**Metabolites in spent culture medium of wild-type Veillonella parvula SKV38, negative-mode HILIC**

Veillonella parvula is an anaerobic gut and oral bacterium that ferments lactate into propionate and acetate and can use nitrate. The wild-type SKV38 strain was grown without drug in a complex yeast extract and casitone medium with nitrate. Cell-free supernatant was collected at mid-exponential phase and profiled by HILIC LC-MS in negative ion mode, a method that favours organic acids and nucleotides.

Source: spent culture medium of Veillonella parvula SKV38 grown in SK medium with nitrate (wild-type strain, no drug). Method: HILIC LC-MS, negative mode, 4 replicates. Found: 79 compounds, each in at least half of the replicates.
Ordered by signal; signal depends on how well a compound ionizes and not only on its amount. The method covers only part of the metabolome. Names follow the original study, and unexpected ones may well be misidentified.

| metabolite | detected in |
| --- | --- |
| Uracil | 4/4 |
| Pseudouridine | 4/4 |
| Nicotinic acid | 4/4 |
| 3-Methyl-2-oxovaleric acid or 4-Methyl-2-oxovaleric acid | 4/4 |
| Adenine | 4/4 |
| Propionic acid | 4/4 |
| 2-Aminobutyric acid | 4/4 |
| Uridine | 4/4 |
| 2-Hydroxyglutaric acid | 4/4 |
| Xanthine | 4/4 |
| Sucrose or Lactose or Trehalose | 4/4 |
| Lactic acid | 4/4 |
| 4-Hydroxybenzaldehyde | 4/4 |
| 2-Hydroxy-3-methylbutyric acid | 4/4 |
| AMP | 4/4 |
| Valeric acid or Methylbutyric acid or Isovaleric acid | 4/4 |
| Hydroxybutyric acid or Hydroxyisobutyric acid | 4/4 |
| Glutamic acid | 4/4 |
| UMP | 4/4 |
| Hippuric acid | 4/4 |
| Fumaric acid or Maleic acid | 4/4 |
| Mesaconic acid | 4/4 |
| Butyric acid | 4/4 |
| Succinic acid | 4/4 |
| Sorbitol | 4/4 |
| 2-Aminoadipic acid | 4/4 |
| Pantothenic acid | 4/4 |
| Glycerol 3-phosphate | 4/4 |
| Threitol | 4/4 |
| Hexose | 4/4 |
| 2-Aminoheptanoic acid | 4/4 |
| Glutathione disulfide | 4/4 |
| Guanosine | 4/4 |
| cAMP | 4/4 |
| 4-Pyridoxic acid | 4/4 |
| Gentisic acid | 4/4 |
| Suberic acid | 4/4 |
| N-Acetylglutamic acid | 4/4 |
| Thymine | 4/4 |
| 3-Methyladipic acid or Pimelic acid | 4/4 |
| GMP | 4/4 |
| Inosine | 4/4 |
| Citric acid or Isocitric acid | 4/4 |
| Adonitol or Arabitol | 4/4 |
| GDP | 4/4 |
| ADP | 4/4 |
| Methylmalonic acid | 4/4 |
| UDP | 4/4 |
| Cytidine | 4/4 |
| Erythronic acid or Threonic acid | 4/4 |
| Homovanillic acid | 4/4 |
| Sebacic acid | 4/4 |
| CDP | 4/4 |
| Glucuronic acid | 4/4 |
| 3-Methylglutaconic acid | 4/4 |
| CMP | 4/4 |
| 2-Hydroxy-3-methylvaleric acid or Hydroxyisocaproic acid | 4/4 |
| Quinolinic acid | 4/4 |
| Indolelactic acid | 4/4 |
| Malondialdehyde | 2/4 |
| dTMP | 4/4 |
| Glyceric acid | 4/4 |
| Cystathionine | 4/4 |
| 3-Phosphoglyceric acid | 4/4 |
| Aspartic acid | 4/4 |
| dCMP | 4/4 |
| N-Acetylcarnosine | 4/4 |
| Malonic acid | 4/4 |
| Erythrose 4-phosphate | 4/4 |
| Succinyladenosine | 4/4 |
| Phosphoenolpyruvic acid | 4/4 |
| Quinic acid | 4/4 |
| Hexose phosphate | 4/4 |
| Uric acid | 4/4 |
| Pentose phosphate | 4/4 |
| Adipic acid or Methylglutaric acid | 4/4 |
| Hypoxanthine | 4/4 |
| Oxalic acid | 4/4 |
| Malic acid | 4/4 |

Uracil, pseudouridine and other nucleobases and nucleosides rank high, together with propionate. Propionate is a characteristic product of Veillonella lactate fermentation.